== Felis catus AP2B1 – AP complex subunit beta [A0ABI7YT77] ==

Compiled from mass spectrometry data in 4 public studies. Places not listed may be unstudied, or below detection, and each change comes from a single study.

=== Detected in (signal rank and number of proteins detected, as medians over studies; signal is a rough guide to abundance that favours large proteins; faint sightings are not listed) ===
  brain — no. 67 of 1300 (1 study)
  renal cortex — no. 180 of 2600 (1 study)
  renal medulla — no. 260 of 2400 (1 study)
  oocytes — no. 920 of 3200 (1 study)
  connective tissue — no. 1000 of 1800 (1 study)